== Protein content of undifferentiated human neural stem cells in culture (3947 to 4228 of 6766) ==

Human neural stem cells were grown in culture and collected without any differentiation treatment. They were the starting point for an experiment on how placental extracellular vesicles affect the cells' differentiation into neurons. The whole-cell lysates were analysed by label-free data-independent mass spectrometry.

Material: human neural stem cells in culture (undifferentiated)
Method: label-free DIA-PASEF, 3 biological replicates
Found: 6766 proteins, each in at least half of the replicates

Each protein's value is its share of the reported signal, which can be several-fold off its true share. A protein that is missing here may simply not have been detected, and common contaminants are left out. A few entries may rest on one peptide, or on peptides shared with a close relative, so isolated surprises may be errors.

LYRM4 – LYR motif-containing protein 4 [Q9HD34] — 25 ppm
ANAPC10 – Anaphase-promoting complex subunit 10 [Q9UM13] — 25 ppm
TXLNG – Gamma-taxilin [Q9NUQ3] — 25 ppm
NKAP – NF-kappa-B-activating protein [Q8N5F7] — 25 ppm
CAMSAP1 – Calmodulin-regulated spectrin-associated protein 1 [Q5T5Y3] — 25 ppm
SENP3 – Sentrin-specific protease 3 [Q9H4L4] — 25 ppm
NABP1/NABP2 – SOSS complex subunit B2 [Q96AH0] — 25 ppm, detected in 2 of 3
SETDB1 – Histone-lysine N-methyltransferase SETDB1 [Q15047] — 25 ppm
KIF15 – Kinesin-like protein KIF15 [Q9NS87] — 25 ppm
CISD1 – CDGSH iron-sulfur domain-containing protein 1 [Q9NZ45] — 25 ppm
DHPS – Deoxyhypusine synthase [P49366] — 25 ppm
OTULIN – Ubiquitin thioesterase otulin [Q96BN8] — 25 ppm
CAMKV – CaM kinase-like vesicle-associated protein [Q8NCB2] — 25 ppm
SCPEP1 – Retinoid-inducible serine carboxypeptidase [Q9HB40] — 25 ppm
ROCK1 – Rho-associated protein kinase 1 [Q13464] — 25 ppm
VPS37B – Vacuolar protein sorting-associated protein 37B [Q9H9H4] — 25 ppm
ALPL – Alkaline phosphatase, tissue-nonspecific isozyme [P05186] — 25 ppm
MRM3 – rRNA methyltransferase 3, mitochondrial [Q9HC36] — 25 ppm
ARRB2 – Beta-arrestin-2 [P32121] — 25 ppm
PANK2 – Pantothenate kinase 2, mitochondrial [Q9BZ23] — 25 ppm
WASF2 – Actin-binding protein WASF2 [Q9Y6W5] — 25 ppm
CPT1A – Carnitine O-palmitoyltransferase 1, liver isoform [P50416] — 25 ppm
TMEM115 – Transmembrane protein 115 [Q12893] — 25 ppm
RBBP6 – E3 ubiquitin-protein ligase RBBP6 [Q7Z6E9] — 25 ppm
METTL13 – eEF1A lysine and N-terminal methyltransferase [Q8N6R0] — 25 ppm
REPS1 – RalBP1-associated Eps domain-containing protein 1 [Q96D71] — 25 ppm
CTH – Cystathionine gamma-lyase [P32929] — 25 ppm
LGALS3BP – Galectin-3-binding protein [Q08380] — 25 ppm
B3GLCT – Beta-1,3-glucosyltransferase [Q6Y288] — 25 ppm
SCAMP1 – Secretory carrier-associated membrane protein 1 [O15126] — 24 ppm
GOLGA3 – Golgin subfamily A member 3 [Q08378] — 24 ppm
MSANTD2 – Myb/SANT-like DNA-binding domain-containing protein 2 [Q6P1R3] — 24 ppm
DIS3L2 – DIS3-like exonuclease 2 [Q8IYB7] — 24 ppm
TRABD – TraB domain-containing protein [Q9H4I3] — 24 ppm
SNX4 – Sorting nexin-4 [O95219] — 24 ppm
C1GALT1 – Glycoprotein-N-acetylgalactosamine 3-beta-galactosyltransferase 1 [Q9NS00] — 24 ppm
SRPK2 – SRSF protein kinase 2 [P78362] — 24 ppm
RRS1 – Ribosome biogenesis regulatory protein homolog [Q15050] — 24 ppm
CTNNA2 – Catenin alpha-2 [P26232] — 24 ppm
GCAT – 2-amino-3-ketobutyrate coenzyme A ligase, mitochondrial [O75600] — 24 ppm
RPP25L – Ribonuclease P protein subunit p25-like protein [Q8N5L8] — 24 ppm
BOD1L1 – Biorientation of chromosomes in cell division protein 1-like 1 [Q8NFC6] — 24 ppm
PDE1A – Dual specificity calcium/calmodulin-dependent 3',5'-cyclic nucleotide phosphodiesterase 1A [P54750] — 24 ppm
CCDC51 – Mitochondrial potassium channel [Q96ER9] — 24 ppm
PBX3 – Pre-B-cell leukemia transcription factor 3 [P40426] — 24 ppm
SZRD1 – SUZ RNA-binding domain-containing [Q7Z422] — 24 ppm
PRRC2B – Protein PRRC2B [Q5JSZ5] — 24 ppm
UBE2Q1 – Ubiquitin-conjugating enzyme E2 Q1 [Q7Z7E8] — 24 ppm
WDR75 – WD repeat-containing protein 75 [Q8IWA0] — 24 ppm
SPG7 – Mitochondrial inner membrane m-AAA protease component paraplegin [Q9UQ90] — 24 ppm
ALDOC – Fructose-bisphosphate aldolase C [P09972] — 24 ppm
FRYL – Protein furry homolog-like [O94915] — 24 ppm
HOOK3 – Protein Hook homolog 3 [Q86VS8] — 24 ppm
PDE4DIP – Myomegalin [Q5VU43] — 24 ppm
PSMD5 – 26S proteasome non-ATPase regulatory subunit 5 [Q16401] — 24 ppm
PI15 – Peptidase inhibitor 15 [O43692] — 24 ppm, detected in 2 of 3
GGA1 – ADP-ribosylation factor-binding protein GGA1 [Q9UJY5] — 24 ppm
MNAT1 – CDK-activating kinase assembly factor MAT1 [P51948] — 24 ppm
LRRC8A – Volume-regulated anion channel subunit LRRC8A [Q8IWT6] — 24 ppm
UGCG – Ceramide glucosyltransferase [Q16739] — 24 ppm
PTPN2 – Tyrosine-protein phosphatase non-receptor type 2 [P17706] — 24 ppm
TFB2M – Dimethyladenosine transferase 2, mitochondrial [Q9H5Q4] — 24 ppm
AKT3 – RAC-gamma serine/threonine-protein kinase [Q9Y243] — 24 ppm
TDP2 – Tyrosyl-DNA phosphodiesterase 2 [O95551] — 24 ppm
LPCAT3 – Lysophospholipid acyltransferase 5 [Q6P1A2] — 24 ppm
SLC4A1AP – Kanadaptin [Q9BWU0] — 24 ppm
SERPINB9 – Serpin B9 [P50453] — 24 ppm
COPS7A – COP9 signalosome complex subunit 7a [Q9UBW8] — 24 ppm
C1D – Nuclear nucleic acid-binding protein C1D [Q13901] — 24 ppm
COMMD3 – COMM domain-containing protein 3 [Q9UBI1] — 24 ppm
MAP3K7 – Mitogen-activated protein kinase kinase kinase 7 [O43318] — 24 ppm
RAP2A – Ras-related protein Rap-2a [P10114] — 24 ppm
SIPA1L2 – Signal-induced proliferation-associated 1-like protein 2 [Q9P2F8] — 24 ppm
PNISR – Arginine/serine-rich protein PNISR [Q8TF01] — 24 ppm
COQ7 – NADPH-dependent 3-demethoxyubiquinone 3-hydroxylase, mitochondrial [Q99807] — 24 ppm
CHEK1 – Serine/threonine-protein kinase Chk1 [O14757] — 24 ppm
ARMH3 – Armadillo-like helical domain-containing protein 3 [Q5T2E6] — 24 ppm
TBC1D17 – TBC1 domain family member 17 [Q9HA65] — 24 ppm
SNTB1 – Beta-1-syntrophin [Q13884] — 24 ppm
SELENBP1 – Methanethiol oxidase [Q13228] — 24 ppm
SDC2 – Syndecan-2 [P34741] — 24 ppm
TTC4 – Tetratricopeptide repeat protein 4 [O95801] — 24 ppm
RMND5A – E3 ubiquitin-protein transferase RMND5A [Q9H871] — 24 ppm
ZWILCH – Protein zwilch homolog [Q9H900] — 24 ppm
AIF1L – Allograft inflammatory factor 1-like [Q9BQI0] — 24 ppm
TBC1D22A – TBC1 domain family member 22A [Q8WUA7] — 24 ppm
HMG20B – SWI/SNF-related matrix-associated actin-dependent regulator of chromatin subfamily E member 1-related [Q9P0W2] — 24 ppm
CDCA8 – Borealin [Q53HL2] — 24 ppm
DLG1 – Disks large homolog 1 [Q12959] — 24 ppm
GLMN – Glomulin [Q92990] — 24 ppm
TDRD3 – Tudor domain-containing protein 3 [Q9H7E2] — 24 ppm
SAMD1 – Sterile alpha motif domain-containing protein 1 [Q6SPF0] — 24 ppm
CDK2AP1 – Cyclin-dependent kinase 2-associated protein 1 [O14519] — 24 ppm
KGD4 – Alpha-ketoglutarate dehydrogenase component 4 [P82909] — 24 ppm
PTDSS1 – Phosphatidylserine synthase 1 [P48651] — 24 ppm
HIRA – Protein HIRA [P54198] — 24 ppm
POLE4 – DNA polymerase epsilon subunit 4 [Q9NR33] — 24 ppm
SMPD1 – Sphingomyelin phosphodiesterase [P17405] — 24 ppm
MTMR2 – Phosphatidylinositol-3,5-bisphosphate 3-phosphatase MTMR2 [Q13614] — 24 ppm
PTPRF – Receptor-type tyrosine-protein phosphatase F [P10586] — 24 ppm
MAP2K7 – Dual specificity mitogen-activated protein kinase kinase 7 [O14733] — 24 ppm
SPNS1 – Protein spinster homolog 1 [Q9H2V7] — 24 ppm
TASOR – Protein TASOR [Q9UK61] — 24 ppm
L2HGDH – L-2-hydroxyglutarate dehydrogenase, mitochondrial [Q9H9P8] — 24 ppm
POTEJ – POTE ankyrin domain family member J [P0CG39] — 24 ppm
NOP10 – H/ACA ribonucleoprotein complex subunit 3 [Q9NPE3] — 24 ppm
NGFR – Tumor necrosis factor receptor superfamily member 16 [P08138] — 24 ppm
RING1 – E3 ubiquitin-protein ligase RING1 [Q06587] — 24 ppm
SPRYD7 – SPRY domain-containing protein 7 [Q5W111] — 24 ppm
NBN – Nibrin [O60934] — 24 ppm
IGDCC3 – Immunoglobulin superfamily DCC subclass member 3 [Q8IVU1] — 24 ppm
RFK – Riboflavin kinase [Q969G6] — 24 ppm
BARGIN/SH3BP1 – Bargin [Q6ZT62] — 24 ppm
UBR5 – E3 ubiquitin-protein ligase UBR5 [O95071] — 24 ppm
GPC2 – Glypican-2 [Q8N158] — 24 ppm
PPIL2 – RING-type E3 ubiquitin-protein ligase PPIL2 [Q13356] — 24 ppm
RUSF1 – RUS family member 1 [Q96GQ5] — 24 ppm
SLC25A36 – Solute carrier family 25 member 36 [Q96CQ1] — 24 ppm
PLXND1 – Plexin-D1 [Q9Y4D7] — 24 ppm
NOTCH3 – Neurogenic locus notch homolog protein 3 [Q9UM47] — 24 ppm
ABCF3 – ATP-binding cassette sub-family F member 3 [Q9NUQ8] — 24 ppm
MIEF1 – Mitochondrial ribosome and complex I assembly factor AltMIEF1 [L0R8F8] — 24 ppm
TIMELESS – Protein timeless homolog [Q9UNS1] — 24 ppm
CDS2 – Phosphatidate cytidylyltransferase 2 [O95674] — 24 ppm
CERS1 – Ceramide synthase 1 [P27544] — 24 ppm
RBM4B – RNA-binding protein 4B [Q9BQ04] — 24 ppm
CHMP1B – Charged multivesicular body protein 1b [Q7LBR1] — 23 ppm
EXOC8 – Exocyst complex component 8 [Q8IYI6] — 23 ppm
PAK1IP1 – p21-activated protein kinase-interacting protein 1 [Q9NWT1] — 23 ppm
PML – Protein PML [P29590] — 23 ppm
MYO5A – Unconventional myosin-Va [Q9Y4I1] — 23 ppm
NDUFAF7 – Protein arginine methyltransferase NDUFAF7, mitochondrial [Q7L592] — 23 ppm
TAF5 – Transcription initiation factor TFIID subunit 5 [Q15542] — 23 ppm
EPS15 – Epidermal growth factor receptor substrate 15 [P42566] — 23 ppm
MIPEP – Mitochondrial intermediate peptidase [Q99797] — 23 ppm
ELMOD2 – ELMO domain-containing protein 2 [Q8IZ81] — 23 ppm
NDUFB6 – NADH dehydrogenase [ubiquinone] 1 beta subcomplex subunit 6 [O95139] — 23 ppm
NHSL1 – NHS-like protein 1 [Q5SYE7] — 23 ppm
STK10 – Serine/threonine-protein kinase 10 [O94804] — 23 ppm
SHOC2 – Leucine-rich repeat protein SHOC-2 [Q9UQ13] — 23 ppm
PPP1R11 – E3 ubiquitin-protein ligase PPP1R11 [O60927] — 23 ppm
TMEM132A – Transmembrane protein 132A [Q24JP5] — 23 ppm
LACTB2 – Endoribonuclease LACTB2 [Q53H82] — 23 ppm
PIKFYVE – 1-phosphatidylinositol 3-phosphate 5-kinase [Q9Y2I7] — 23 ppm
CRBN – Protein cereblon [Q96SW2] — 23 ppm
SIPA1 – Signal-induced proliferation-associated protein 1 [Q96FS4] — 23 ppm
CRABP2 – Cellular retinoic acid-binding protein 2 [P29373] — 23 ppm
PHF3 – PHD finger protein 3 [Q92576] — 23 ppm
PDCD2L – Programmed cell death protein 2-like [Q9BRP1] — 23 ppm
GM2A – Ganglioside GM2 activator [P17900] — 23 ppm
CLCN7 – H(+)/Cl(-) exchange transporter 7 [P51798] — 23 ppm
CPLX2 – Complexin-2 [Q6PUV4] — 23 ppm
C8orf33 – UPF0488 protein C8orf33 [Q9H7E9] — 23 ppm
ELMO1 – Engulfment and cell motility protein 1 [Q92556] — 23 ppm
MSRA – Mitochondrial peptide methionine sulfoxide reductase [Q9UJ68] — 23 ppm
PFKFB3 – 6-phosphofructo-2-kinase/fructose-2,6-bisphosphatase 3 [Q16875] — 23 ppm
NXT1 – NTF2-related export protein 1 [Q9UKK6] — 23 ppm
SAMHD1 – Deoxynucleoside triphosphate triphosphohydrolase SAMHD1 [Q9Y3Z3] — 23 ppm
ZNF618 – Zinc finger protein 618 [Q5T7W0] — 23 ppm
POU2F1 – POU domain, class 2, transcription factor 1 [P14859] — 23 ppm
KDM5A – Lysine-specific demethylase 5A [P29375] — 23 ppm
TLE4 – Transducin-like enhancer protein 4 [Q04727] — 23 ppm
EPN2 – Epsin-2 [O95208] — 23 ppm
SEC24D – Protein transport protein Sec24D [O94855] — 23 ppm
ARHGEF17 – Rho guanine nucleotide exchange factor 17 [Q96PE2] — 23 ppm
ITM2B – Integral membrane protein 2B [Q9Y287] — 23 ppm
BRD8 – Bromodomain-containing protein 8 [Q9H0E9] — 23 ppm
UBE2J1 – Ubiquitin-conjugating enzyme E2 J1 [Q9Y385] — 23 ppm
RAB4B – Ras-related protein Rab-4B [P61018] — 23 ppm
NDN – Necdin [Q99608] — 23 ppm
EXOC6 – Exocyst complex component 6 [Q8TAG9] — 23 ppm
MRPL16 – Large ribosomal subunit protein uL16m [Q9NX20] — 23 ppm
IFT74 – Intraflagellar transport protein 74 homolog [Q96LB3] — 23 ppm
TMEM30A – Cell cycle control protein 50A [Q9NV96] — 23 ppm
STX6 – Syntaxin-6 [O43752] — 23 ppm
TMUB1 – Transmembrane and ubiquitin-like domain-containing protein 1 [Q9BVT8] — 23 ppm
NAA30 – N-alpha-acetyltransferase 30 [Q147X3] — 23 ppm
TAF2 – Transcription initiation factor TFIID subunit 2 [Q6P1X5] — 23 ppm
SMC5 – Structural maintenance of chromosomes protein 5 [Q8IY18] — 23 ppm
PCIF1 – mRNA (2'-O-methyladenosine-N(6)-)-methyltransferase [Q9H4Z3] — 23 ppm
TMEM230 – Transmembrane protein 230 [Q96A57] — 23 ppm
CEP97 – Centrosomal protein of 97 kDa [Q8IW35] — 23 ppm
SARAF – Store-operated calcium entry-associated regulatory factor [Q96BY9] — 23 ppm
SPOUT1 – 28S rRNA (uridine-N(3))-methyltransferase [Q5T280] — 23 ppm
UBL7 – Ubiquitin-like protein 7 [Q96S82] — 23 ppm
ASPSCR1 – Tether containing UBX domain for GLUT4 [Q9BZE9] — 23 ppm
UBE2B – Ubiquitin-conjugating enzyme E2 B [P63146] — 23 ppm
ANAPC2 – Anaphase-promoting complex subunit 2 [Q9UJX6] — 23 ppm
CTDP1 – RNA polymerase II subunit A C-terminal domain phosphatase [Q9Y5B0] — 23 ppm
DNAJC21 – DnaJ homolog subfamily C member 21 [Q5F1R6] — 23 ppm
TK1 – Thymidine kinase, cytosolic [P04183] — 23 ppm
ITPRIP – Inositol 1,4,5-trisphosphate receptor-interacting protein [Q8IWB1] — 23 ppm
DPF1 – Zinc finger protein neuro-d4 [Q92782] — 23 ppm
CHMP4A – Charged multivesicular body protein 4a [Q9BY43] — 23 ppm
CENPQ – Centromere protein Q [Q7L2Z9] — 23 ppm
SMAP2 – Stromal membrane-associated protein 2 [Q8WU79] — 23 ppm
EMSY – BRCA2-interacting transcriptional repressor EMSY [Q7Z589] — 23 ppm
PSRC1 – Proline/serine-rich coiled-coil protein 1 [Q6PGN9] — 23 ppm
LDHAL6B – L-lactate dehydrogenase A-like 6B [Q9BYZ2] — 23 ppm
PHLDB2 – Pleckstrin homology-like domain family B member 2 [Q86SQ0] — 23 ppm
ELOA – Elongin-A [Q14241] — 23 ppm
COMMD7 – COMM domain-containing protein 7 [Q86VX2] — 23 ppm
UQCC3 – Ubiquinol-cytochrome-c reductase complex assembly factor 3 [Q6UW78] — 23 ppm
AKAP8 – A-kinase anchor protein 8 [O43823] — 23 ppm
RRP36 – Ribosomal RNA processing protein 36 homolog [Q96EU6] — 23 ppm
TDP1 – Tyrosyl-DNA phosphodiesterase 1 [Q9NUW8] — 22 ppm
BCHE – Cholinesterase [P06276] — 22 ppm
USP19 – Ubiquitin carboxyl-terminal hydrolase 19 [O94966] — 22 ppm
PTRH2 – Peptidyl-tRNA hydrolase 2, mitochondrial [Q9Y3E5] — 22 ppm
DHX8 – ATP-dependent RNA helicase DHX8 [Q14562] — 22 ppm
FNBP1 – Formin-binding protein 1 [Q96RU3] — 22 ppm
RELCH – RAB11-binding protein RELCH [Q9P260] — 22 ppm
NEDD1 – Protein NEDD1 [Q8NHV4] — 22 ppm
NDE1 – Nuclear distribution protein nudE homolog 1 [Q9NXR1] — 22 ppm
GALNS – N-acetylgalactosamine-6-sulfatase [P34059] — 22 ppm
SYNE1 – Nesprin-1 [Q8NF91] — 22 ppm
MRPS30 – Large ribosomal subunit protein mL65 [Q9NP92] — 22 ppm
ARHGAP21 – Rho GTPase-activating protein 21 [Q5T5U3] — 22 ppm
RGS12 – Regulator of G-protein signaling 12 [O14924] — 22 ppm
CNIH4 – Protein cornichon homolog 4 [Q9P003] — 22 ppm
NCEH1 – Neutral cholesterol ester hydrolase 1 [Q6PIU2] — 22 ppm
MYD88 – Myeloid differentiation primary response protein MyD88 [Q99836] — 22 ppm
PAX6 – Paired box protein Pax-6 [P26367] — 22 ppm
HSPA12A – Heat shock 70 kDa protein 12A [O43301] — 22 ppm
DMXL2 – DmX-like protein 2 [Q8TDJ6] — 22 ppm
POMK – Protein O-mannose kinase [Q9H5K3] — 22 ppm
GNL2 – Nucleolar GTP-binding protein 2 [Q13823] — 22 ppm
URB2 – Unhealthy ribosome biogenesis protein 2 homolog [Q14146] — 22 ppm
KBTBD11 – Kelch repeat and BTB domain-containing protein 11 [O94819] — 22 ppm
KCTD1 – BTB/POZ domain-containing protein KCTD1 [Q719H9] — 22 ppm
TMEM245 – Transmembrane protein 245 [Q9H330] — 22 ppm
GREB1 – Protein GREB1 [Q4ZG55] — 22 ppm
CLN6 – Ceroid-lipofuscinosis neuronal protein 6 [Q9NWW5] — 22 ppm
LRCH1 – Leucine-rich repeat and calponin homology domain-containing protein 1 [Q9Y2L9] — 22 ppm
ING3 – Inhibitor of growth protein 3 [Q9NXR8] — 22 ppm
GGCX – Vitamin K-dependent gamma-carboxylase [P38435] — 22 ppm
BET1 – BET1 homolog [O15155] — 22 ppm
DNAJC5 – DnaJ homolog subfamily C member 5 [Q9H3Z4] — 22 ppm
MYOF – Myoferlin [Q9NZM1] — 22 ppm
CCNB2 – G2/mitotic-specific cyclin-B2 [O95067] — 22 ppm
SP3 – Transcription factor Sp3 [Q02447] — 22 ppm
DOHH – Deoxyhypusine hydroxylase [Q9BU89] — 22 ppm
FKRP – Ribitol 5-phosphate transferase FKRP [Q9H9S5] — 22 ppm
PRKD1 – Serine/threonine-protein kinase D1 [Q15139] — 22 ppm
MRI1 – Methylthioribose-1-phosphate isomerase [Q9BV20] — 22 ppm
PPFIA1 – Liprin-alpha-1 [Q13136] — 22 ppm
EXOC6B – Exocyst complex component 6B [Q9Y2D4] — 22 ppm
RBM34 – RNA-binding protein 34 [P42696] — 22 ppm
CNTNAP1 – Contactin-associated protein 1 [P78357] — 22 ppm
MTFR1L – Mitochondrial fission regulator 1-like [Q9H019] — 22 ppm
PHACTR4 – Phosphatase and actin regulator 4 [Q8IZ21] — 22 ppm
NUDT9 – ADP-ribose pyrophosphatase, mitochondrial [Q9BW91] — 22 ppm
EIF2D – Eukaryotic translation initiation factor 2D [P41214] — 22 ppm
MED24 – Mediator of RNA polymerase II transcription subunit 24 [O75448] — 22 ppm
SRGAP1 – SLIT-ROBO Rho GTPase-activating protein 1 [Q7Z6B7] — 22 ppm
OCRL – Inositol polyphosphate 5-phosphatase OCRL [Q01968] — 22 ppm
SLC30A9 – Proton-coupled zinc antiporter SLC30A9, mitochondrial [Q6PML9] — 22 ppm
COX19 – Cytochrome c oxidase assembly protein COX19 [Q49B96] — 22 ppm
ATP9A – Probable phospholipid-transporting ATPase IIA [O75110] — 22 ppm
SLC33A1 – Acetyl-coenzyme A transporter 1 [O00400] — 22 ppm
CCDC127 – Coiled-coil domain-containing protein 127 [Q96BQ5] — 22 ppm
ZNF593 – Zinc finger protein 593 [O00488] — 22 ppm
PLEKHM2 – Pleckstrin homology domain-containing family M member 2 [Q8IWE5] — 22 ppm
DHX34 – Probable ATP-dependent RNA helicase DHX34 [Q14147] — 22 ppm
GNPNAT1 – Glucosamine 6-phosphate N-acetyltransferase [Q96EK6] — 22 ppm
WIPF1 – WAS/WASL-interacting protein family member 1 [O43516] — 22 ppm
ASAP3 – Arf-GAP with SH3 domain, ANK repeat and PH domain-containing protein 3 [Q8TDY4] — 22 ppm
FIZ1 – Flt3-interacting zinc finger protein 1 [Q96SL8] — 22 ppm
OGFOD3 – 2-oxoglutarate and iron-dependent oxygenase domain-containing protein 3 [Q6PK18] — 22 ppm
PXN – Paxillin [P49023] — 22 ppm
TMED8 – Protein TMED8 [Q6PL24] — 22 ppm
FBXL19 – F-box/LRR-repeat protein 19 [Q6PCT2] — 22 ppm
HYCC1 – Hyccin [Q9BYI3] — 22 ppm
TSPAN14 – Tetraspanin-14 [Q8NG11] — 22 ppm
TTC5 – Tetratricopeptide repeat protein 5 [Q8N0Z6] — 22 ppm
CASK – Peripheral plasma membrane protein CASK [O14936] — 22 ppm
HACL1 – 2-hydroxyacyl-CoA lyase 1 [Q9UJ83] — 22 ppm
FAM241B – Protein FAM241B [Q96D05] — 22 ppm
SMARCD3 – SWI/SNF-related matrix-associated actin-dependent regulator of chromatin subfamily D member 3 [Q6STE5] — 22 ppm
ARID4B – AT-rich interactive domain-containing protein 4B [Q4LE39] — 22 ppm
SLX9 – Ribosome biogenesis protein SLX9 homolog [Q9NSI2] — 22 ppm
MRPS21 – Small ribosomal subunit protein bS21m [P82921] — 22 ppm